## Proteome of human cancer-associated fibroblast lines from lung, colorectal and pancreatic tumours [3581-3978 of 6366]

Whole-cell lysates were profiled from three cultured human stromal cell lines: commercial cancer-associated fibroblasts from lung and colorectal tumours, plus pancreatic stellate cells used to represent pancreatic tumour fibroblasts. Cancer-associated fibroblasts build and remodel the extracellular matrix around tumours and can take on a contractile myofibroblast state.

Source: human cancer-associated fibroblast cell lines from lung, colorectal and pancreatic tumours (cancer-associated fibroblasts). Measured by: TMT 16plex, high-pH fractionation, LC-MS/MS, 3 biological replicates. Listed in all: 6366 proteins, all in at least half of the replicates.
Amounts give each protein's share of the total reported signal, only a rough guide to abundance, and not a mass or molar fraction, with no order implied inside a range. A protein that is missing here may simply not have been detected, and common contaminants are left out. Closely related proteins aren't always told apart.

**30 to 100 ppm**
gene,name
ACADS,"Short-chain specific acyl-CoA dehydrogenase, mitochondrial"
ACADSB,"Short/branched chain specific acyl-CoA dehydrogenase, mitochondrial"
ACOT13,Acyl-coenzyme A thioesterase 13
ACP2,Lysosomal acid phosphatase
AGO1,Protein argonaute-1
AGTRAP,Type-1 angiotensin II receptor-associated protein
AK6,Adenylate kinase isoenzyme 6
AKAP1,"A-kinase anchor protein 1, mitochondrial"
AKAP8,A-kinase anchor protein 8
AKT2,RAC-beta serine/threonine-protein kinase
ALG11,"GDP-Man:Man(3)GlcNAc(2)-PP-Dol alpha-1,2-mannosyltransferase"
ANAPC2,Anaphase-promoting complex subunit 2
ANK2,Ankyrin-2
APPL1,DCC-interacting protein 13-alpha
APTX,Aprataxin
ARFIP2,Arfaptin-2
ARHGAP29,Rho GTPase-activating protein 29
ARHGEF40,Rho guanine nucleotide exchange factor 40
ASPSCR1,Tether containing UBX domain for GLUT4
ATG12,Ubiquitin-like protein ATG12
ATG4B,Cysteine protease ATG4B
ATL2,Atlastin-2
ATP13A3,Polyamine-transporting ATPase 13A3
ATP5F1EP2,"ATP synthase subunit epsilon-like protein, mitochondrial"
ATP5MF,"ATP synthase F(0) complex subunit f, mitochondrial"
ATPAF1,ATP synthase mitochondrial F1 complex assembly factor 1
AXL,Tyrosine-protein kinase receptor UFO
B4GALT1,"Beta-1,4-galactosyltransferase 1"
BACC1,BPTF-associated chromatin complex component 1
BCAR3,Breast cancer anti-estrogen resistance protein 3
BCKDHA,"2-oxoisovalerate dehydrogenase subunit alpha, mitochondrial"
BCKDK,Branched-chain alpha-ketoacid dehydrogenase kinase
BET1L,BET1-like protein
BORCS5,BLOC-1-related complex subunit 5
BRAP,BRCA1-associated protein
BUD13,BUD13 homolog
C11orf54,Ester hydrolase C11orf54
C8orf82,UPF0598 protein C8orf82
CAAP1,Caspase activity and apoptosis inhibitor 1
CACUL1,CDK2-associated and cullin domain-containing protein 1
CALCOCO2,Calcium-binding and coiled-coil domain-containing protein 2
CAMK1D,Calcium/calmodulin-dependent protein kinase type 1D
CAPN5,Calpain-5
CARD11,Caspase recruitment domain-containing protein 11
CARD16,Caspase recruitment domain-containing protein 16
CARMIL1,F-actin-uncapping protein LRRC16A
CASC3,Protein CASC3
CASP6,Caspase-6
CCDC137,Coiled-coil domain-containing protein 137
CCDC9,Coiled-coil domain-containing protein 9
CCDC90B,"Coiled-coil domain-containing protein 90B, mitochondrial"
CCNDBP1,Cyclin-D1-binding protein 1
CD276,CD276 antigen
CD55,Complement decay-accelerating factor
CD63,CD63 antigen
CDC16,Cell division cycle protein 16 homolog
CDIPT,CDP-diacylglycerol--inositol 3-phosphatidyltransferase
CDK2,Cyclin-dependent kinase 2
CDK9,Cyclin-dependent kinase 9
CEP250,Centrosome-associated protein CEP250
CEP43,Centrosomal protein 43
CHAF1B,Chromatin assembly factor 1 subunit B
CHCHD6,MICOS complex subunit MIC25
CHMP2A,Charged multivesicular body protein 2a
CHTOP,Chromatin target of PRMT1 protein
CIAO1,Probable cytosolic iron-sulfur protein assembly protein CIAO1
CLNS1A,Methylosome subunit pICln
CLP1,Polyribonucleotide 5'-hydroxyl-kinase Clp1
CNOT10,CCR4-NOT transcription complex subunit 10
COIL,Coilin
COL4A2,Collagen alpha-2(IV) chain
COL7A1,Collagen alpha-1(VII) chain
COX19,Cytochrome c oxidase assembly protein COX19
CPA4,Carboxypeptidase A4
CRYBG1,Beta/gamma crystallin domain-containing protein 1
CTCF,Transcriptional repressor CTCF
CTNNA2,Catenin alpha-2
CUEDC2,CUE domain-containing protein 2
CWC15,Spliceosome-associated protein CWC15 homolog
CWC27,Spliceosome-associated protein CWC27 homolog
CYGB,Cytoglobin
DAD1,Dolichyl-diphosphooligosaccharide--protein glycosyltransferase subunit DAD1
DAP,Death-associated protein 1
DCAF1,DDB1- and CUL4-associated factor 1
DCP1B,mRNA-decapping enzyme 1B
DCTN6,Dynactin subunit 6
DCXR,L-xylulose reductase
DDX19B,ATP-dependent RNA helicase DDX19B
DHX40,Probable ATP-dependent RNA helicase DHX40
DIAPH3,Protein diaphanous homolog 3
DIP2A,Disco-interacting protein 2 homolog A
DNASE2,Deoxyribonuclease-2-alpha
DOCK10,Dedicator of cytokinesis protein 10
DOCK11,Dedicator of cytokinesis protein 11
DOLPP1,Dolichyldiphosphatase 1
DYM,Dymeclin
DYNLT1,Dynein light chain Tctex-type 1
ECSIT,"Evolutionarily conserved signaling intermediate in Toll pathway, mitochondrial"
EEFSEC,Selenocysteine-specific elongation factor
EIF4E2,Eukaryotic translation initiation factor 4E type 2
EPHB2,Ephrin type-B receptor 2
ERAL1,"GTPase Era, mitochondrial"
ERCC4,DNA repair endonuclease XPF
EXOSC6,Exosome complex component MTR3
FAM3A,Protein FAM3A
FARS2,"Phenylalanine--tRNA ligase, mitochondrial"
FBXL18,F-box/LRR-repeat protein 18
FDX1,"Adrenodoxin, mitochondrial"
FHIP1B,FHF complex subunit HOOK-interacting protein 1B
FKBP1A,Peptidyl-prolyl cis-trans isomerase FKBP1A
FNBP1L,Formin-binding protein 1-like
FRMD4A,FERM domain-containing protein 4A
FYTTD1,UAP56-interacting factor
GALE,UDP-glucose 4-epimerase
GALNS,N-acetylgalactosamine-6-sulfatase
GCFC2,Intron Large complex component GCFC2
GEMIN8,Gem-associated protein 8
GET4,Golgi to ER traffic protein 4 homolog
GGA1,ADP-ribosylation factor-binding protein GGA1
GGT7,Glutathione hydrolase 7
GINS4,DNA replication complex GINS protein SLD5
GLA,Alpha-galactosidase A
GLMN,Glomulin
GLRX5,"Glutaredoxin-related protein 5, mitochondrial"
GM2A,Ganglioside GM2 activator
GMDS,"GDP-mannose 4,6 dehydratase"
GOLGA7,Golgin subfamily A member 7
GOLM2,Protein GOLM2
GPC6,Glypican-6
GPHN,Gephyrin
GPN3,GPN-loop GTPase 3
GREM1,Gremlin-1
GSK3A,Glycogen synthase kinase-3 alpha
GSKIP,GSK3B-interacting protein
GTPBP10,GTP-binding protein 10
GUSB,Beta-glucuronidase
H2AC6,Histone H2A type 1-C
HACD2,Very-long-chain (3R)-3-hydroxyacyl-CoA dehydratase 2
HACL1,2-hydroxyacyl-CoA lyase 1
HAGH,"Hydroxyacylglutathione hydrolase, mitochondrial"
HDAC4,Histone deacetylase 4
HDDC2,5'-deoxynucleotidase HDDC2
HDHD5,Haloacid dehalogenase-like hydrolase domain-containing 5
HINT2,Adenosine 5'-monophosphoramidase HINT2
HMGA2,High mobility group protein HMGI-C
HMGCS1,"Hydroxymethylglutaryl-CoA synthase, cytoplasmic"
HMMR,Hyaluronan mediated motility receptor
HPS5,BLOC-2 complex member HPS5
HS1BP3,HCLS1-binding protein 3
HSDL1,Inactive hydroxysteroid dehydrogenase-like protein 1
HSPA14,Heat shock 70 kDa protein 14
HSPBP1,Hsp70-binding protein 1
HTATSF1,17S U2 SnRNP complex component HTATSF1
HYI,Putative hydroxypyruvate isomerase
IFT27,Intraflagellar transport protein 27 homolog
IFT57,Intraflagellar transport protein 57 homolog
IL6ST,Interleukin-6 receptor subunit beta
ILKAP,Integrin-linked kinase-associated serine/threonine phosphatase 2C
INTS11,Integrator complex subunit 11
INTS14,Integrator complex subunit 14
ITGA11,Integrin alpha-11
ITGB3,Integrin beta-3
ITPRIP,"Inositol 1,4,5-trisphosphate receptor-interacting protein"
JUNB,Transcription factor JunB
KAT7,Histone acetyltransferase KAT7
KEAP1,Kelch-like ECH-associated protein 1
KHDRBS3,"KH domain-containing, RNA-binding, signal transduction-associated protein 3"
KIAA1217,Sickle tail protein homolog
KIF13A,Kinesin-like protein KIF13A
KIF22,Kinesin-like protein KIF22
KIF23,Kinesin-like protein KIF23
KIFC1,Kinesin-like protein KIFC1
KLC4,Kinesin light chain 4
KNSTRN,Small kinetochore-associated protein
L3HYPDH,Trans-3-hydroxy-L-proline dehydratase
LAMP2,Lysosome-associated membrane glycoprotein 2
LARS1,"Leucine--tRNA ligase, cytoplasmic"
LCLAT1,Lysocardiolipin acyltransferase 1
LEO1,RNA polymerase-associated protein LEO1
LRRC41,Leucine-rich repeat-containing protein 41
LYN,Tyrosine-protein kinase Lyn
MAN1A1,"Mannosyl-oligosaccharide 1,2-alpha-mannosidase IA"
MAPKAP1,Target of rapamycin complex 2 subunit MAPKAP1
MAPRE3,Microtubule-associated protein RP/EB family member 3
MBD3,Methyl-CpG-binding domain protein 3
MCRIP1,Mapk-regulated corepressor-interacting protein 1
MECR,"Enoyl-[acyl-carrier-protein] reductase, mitochondrial"
MED16,Mediator of RNA polymerase II transcription subunit 16
MED17,Mediator of RNA polymerase II transcription subunit 17
MED18,Mediator of RNA polymerase II transcription subunit 18
MEPCE,7SK snRNA methylphosphate capping enzyme
METTL26,Methyltransferase-like 26
MICALL1,MICAL-like protein 1
MIOS,GATOR2 complex protein MIOS
MISP,Mitotic interactor and substrate of PLK1
MLLT11,Protein AF1q
MOB4,MOB-like protein phocein
MOSPD2,Motile sperm domain-containing protein 2
MRPL17,Large ribosomal subunit protein bL17m
MRPL20,Large ribosomal subunit protein bL20m
MRPL48,Large ribosomal subunit protein mL48
MRPL58,Large ribosomal subunit protein mL62
MRPL9,Large ribosomal subunit protein bL9m
MRPS15,Small ribosomal subunit protein uS15m
MRPS17,Small ribosomal subunit protein uS17m
MRPS30,Large ribosomal subunit protein mL65
MRRF,"Ribosome-recycling factor, mitochondrial"
MTG1,Mitochondrial ribosome-associated GTPase 1
MTMR2,"Phosphatidylinositol-3,5-bisphosphate 3-phosphatase MTMR2"
MTMR9,Myotubularin-related protein 9
MZT1,Mitotic-spindle organizing protein 1
NADSYN1,Glutamine-dependent NAD(+) synthetase
NBEAL1,Neurobeachin-like protein 1
NBN,Nibrin
NCAPG2,Condensin-2 complex subunit G2
NCKIPSD,NCK-interacting protein with SH3 domain
NDUFA11,NADH dehydrogenase [ubiquinone] 1 alpha subcomplex subunit 11
NDUFAF3,NADH dehydrogenase [ubiquinone] 1 alpha subcomplex assembly factor 3
NDUFAF7,"Protein arginine methyltransferase NDUFAF7, mitochondrial"
NFAT5,Nuclear factor of activated T-cells 5
NFRKB,Nuclear factor related to kappa-B-binding protein
NHEJ1,Non-homologous end-joining factor 1
NHP2,H/ACA ribonucleoprotein complex subunit 2
NIPSNAP2,Protein NipSnap homolog 2
NOL8,Nucleolar protein 8
NOM1,Nucleolar MIF4G domain-containing protein 1
NOP9,Nucleolar protein 9
NQO2,Ribosyldihydronicotinamide dehydrogenase [quinone]
NR3C1,Glucocorticoid receptor
NSA2,Ribosome biogenesis protein NSA2 homolog
NSD2,Histone-lysine N-methyltransferase NSD2
NT5DC3,5'-nucleotidase domain-containing protein 3
NUDT1,Oxidized purine nucleoside triphosphate hydrolase
NUDT19,Acyl-coenzyme A diphosphatase NUDT19
OGFR,Opioid growth factor receptor
ORC2,Origin recognition complex subunit 2
OSBPL9,Oxysterol-binding protein-related protein 9
OSTC,Oligosaccharyltransferase complex subunit OSTC
OTULIN,Ubiquitin thioesterase otulin
OXA1L,Mitochondrial inner membrane protein OXA1L
P4HTM,Transmembrane prolyl 4-hydroxylase
PAIP2,Polyadenylate-binding protein-interacting protein 2
PATL1,Protein PAT1 homolog 1
PCCB,"Propionyl-CoA carboxylase beta chain, mitochondrial"
PDXP,Chronophin
PEX13,Peroxisomal membrane protein PEX13
PHF5A,PHD finger-like domain-containing protein 5A
PHKB,Phosphorylase b kinase regulatory subunit beta
PIEZO1,Piezo-type mechanosensitive ion channel component 1
PLAU,Urokinase-type plasminogen activator
PLEKHA2,Pleckstrin homology domain-containing family A member 2
PLIN2,Perilipin-2
PLXNA2,Plexin-A2
POLA2,DNA polymerase alpha subunit B
POLE3,DNA polymerase epsilon subunit 3
POLG,DNA polymerase subunit gamma-1
POLR2J,DNA-directed RNA polymerase II subunit RPB11-a
POLR3B,DNA-directed RNA polymerase III subunit RPC2
POLRMT,"DNA-directed RNA polymerase, mitochondrial"
POMP,Proteasome maturation protein
PPM1B,Protein phosphatase 1B
PPP1R14B,Protein phosphatase 1 regulatory subunit 14B
PPP4R3B,Serine/threonine-protein phosphatase 4 regulatory subunit 3B
PPP6C,Serine/threonine-protein phosphatase 6 catalytic subunit
PROCR,Endothelial protein C receptor
PRPF38A,Pre-mRNA-splicing factor 38A
PSTPIP2,Proline-serine-threonine phosphatase-interacting protein 2
PTPN9,Tyrosine-protein phosphatase non-receptor type 9
PURB,Transcriptional regulator protein Pur-beta
QNG1,Queuosine 5'-phosphate N-glycosylase/hydrolase
RAB4A,Ras-related protein Rab-4A
RAB8B,Ras-related protein Rab-8B
RABEPK,Rab9 effector protein with kelch motifs
RANBP9,Ran-binding protein 9
RASA2,Ras GTPase-activating protein 2
RASAL2,Ras GTPase-activating protein nGAP
RBBP9,Serine hydrolase RBBP9
RBM22,Pre-mRNA-splicing factor RBM22
RBM42,RNA-binding protein 42
RBM5,RNA-binding protein 5
RBM7,RNA-binding protein 7
RBP1,Retinol-binding protein 1
RELA,Transcription factor p65
REPS1,RalBP1-associated Eps domain-containing protein 1
REXO4,RNA exonuclease 4
RFX1,MHC class II regulatory factor RFX1
RIMOC1,RAB7A-interacting MON1-CCZ1 complex subunit 1
RIOX1,Ribosomal oxygenase 1
RND3,Rho-related GTP-binding protein RhoE
RNF25,E3 ubiquitin-protein ligase RNF25
RNF31,E3 ubiquitin-protein ligase RNF31
RNPS1,RNA-binding protein with serine-rich domain 1
RPL36A,Large ribosomal subunit protein eL42
RPUSD2,Pseudouridylate synthase RPUSD2
RSL24D1,Probable ribosome biogenesis protein RLP24
SBNO1,Protein strawberry notch homolog 1
SCO2,"Protein SCO2 homolog, mitochondrial"
SCYL2,SCY1-like protein 2
SDCBP,Syntenin-1
SDHC,"Succinate dehydrogenase cytochrome b560 subunit, mitochondrial"
SEC11C,Signal peptidase complex catalytic subunit SEC11C
SELENOH,Selenoprotein H
SENP3,Sentrin-specific protease 3
SF3A2,Splicing factor 3A subunit 2
SHFL,Shiftless antiviral inhibitor of ribosomal frameshifting protein
SIGMAR1,Sigma non-opioid intracellular receptor 1
SIRPA,Tyrosine-protein phosphatase non-receptor type substrate 1
SLC25A10,Mitochondrial dicarboxylate carrier
SLC31A1,High affinity copper uptake protein 1
SLC39A14,Metal cation symporter ZIP14
SLC39A7,Zinc transporter SLC39A7
SMAD4,Mothers against decapentaplegic homolog 4
SMARCA2,SWI/SNF-related matrix-associated actin-dependent regulator of chromatin subfamily A member 2
SMARCAL1,SWI/SNF-related matrix-associated actin-dependent regulator of chromatin subfamily A-like protein 1
SMARCD1,SWI/SNF-related matrix-associated actin-dependent regulator of chromatin subfamily D member 1
SMN1,Survival motor neuron protein
SNRPA,U1 small nuclear ribonucleoprotein A
SNX14,Sorting nexin-14
SPC25,Kinetochore protein Spc25
SPIN1,Spindlin-1
SPTY2D1,Protein SPT2 homolog
SQLE,Squalene monooxygenase
SRGAP1,SLIT-ROBO Rho GTPase-activating protein 1
SRGAP2,SLIT-ROBO Rho GTPase-activating protein 2
SRR,Serine racemase
SSH3,Protein phosphatase Slingshot homolog 3
STK17A,Serine/threonine-protein kinase 17A
SUMO2,Small ubiquitin-related modifier 2
SURF6,Surfeit locus protein 6
TACC3,Transforming acidic coiled-coil-containing protein 3
TAOK2,Serine/threonine-protein kinase TAO2
TAP2,Antigen peptide transporter 2
TARS3,"Threonine--tRNA ligase 2, cytoplasmic"
TASOR,Protein TASOR
TAX1BP1,Tax1-binding protein 1
TBC1D8B,TBC1 domain family member 8B
TCEAL4,Transcription elongation factor A protein-like 4
TCEAL5,Transcription elongation factor A protein-like 5
TCF25,Ribosome quality control complex subunit TCF25
TDRD7,Tudor domain-containing protein 7
TERF2IP,Telomeric repeat-binding factor 2-interacting protein 1
TFCP2,Alpha-globin transcription factor CP2
TGFB1,Transforming growth factor beta-1 proprotein
TGS1,Trimethylguanosine synthase
THAP11,THAP domain-containing protein 11
THOC6,THO complex subunit 6
THOC7,THO complex subunit 7
TIA1,Cytotoxic granule associated RNA binding protein TIA1
TIMM13,Mitochondrial import inner membrane translocase subunit Tim13
TIMMDC1,"Complex I assembly factor TIMMDC1, mitochondrial"
TMED5,Transmembrane emp24 domain-containing protein 5
TMEM209,Transmembrane protein 209
TMEM230,Transmembrane protein 230
TMEM30A,Cell cycle control protein 50A
TMLHE,"Trimethyllysine dioxygenase, mitochondrial"
TMX4,Thioredoxin-related transmembrane protein 4
TNFAIP2,Tumor necrosis factor alpha-induced protein 2
TNFAIP8,Tumor necrosis factor alpha-induced protein 8
TNRC6B,Trinucleotide repeat-containing gene 6B protein
TOMM22,Mitochondrial import receptor subunit TOM22 homolog
TOMM7,Mitochondrial import receptor subunit TOM7 homolog
TOR1B,Torsin-1B
TRABD,TraB domain-containing protein
TRAPPC12,Trafficking protein particle complex subunit 12
TRIM33,E3 ubiquitin-protein ligase TRIM33
TRMT5,tRNA (guanine(37)-N(1))-methyltransferase
TRNT1,"CCA tRNA nucleotidyltransferase 1, mitochondrial"
TSC2,Tuberin
TTC13,Tetratricopeptide repeat protein 13
TTF2,Transcription termination factor 2
TTL,Tubulin--tyrosine ligase
TUBG1,Tubulin gamma-1 chain
TUT7,Terminal uridylyltransferase 7
TXN2,"Thioredoxin, mitochondrial"
UBE2G1,Ubiquitin-conjugating enzyme E2 G1
UBE2L6,Ubiquitin/ISG15-conjugating enzyme E2 L6
UBL4A,Ubiquitin-like protein 4A
UBQLN2,Ubiquilin-2
UBXN4,UBX domain-containing protein 4
VKORC1L1,Vitamin K epoxide reductase complex subunit 1-like protein 1
VMA21,Vacuolar ATPase assembly integral membrane protein VMA21
VPS16,Vacuolar protein sorting-associated protein 16 homolog
VPS25,Vacuolar protein-sorting-associated protein 25
VPS52,Vacuolar protein sorting-associated protein 52 homolog
WASHC2A,WASH complex subunit 2A
WASL,Actin nucleation-promoting factor WASL
WBP2,WW domain-binding protein 2
XPC,DNA repair protein complementing XP-C cells
XRCC4,DNA repair protein XRCC4
XXYLT1,Xyloside xylosyltransferase 1
YARS2,"Tyrosine--tRNA ligase, mitochondrial"
YES1,Tyrosine-protein kinase Yes
ZBTB8OS,Protein archease
ZC3H18,Zinc finger CCCH domain-containing protein 18
ZFYVE1,Zinc finger FYVE domain-containing protein 1
ZMYM4,Zinc finger MYM-type protein 4
ZNF185,Zinc finger protein 185
ZNFX1,NFX1-type zinc finger-containing protein 1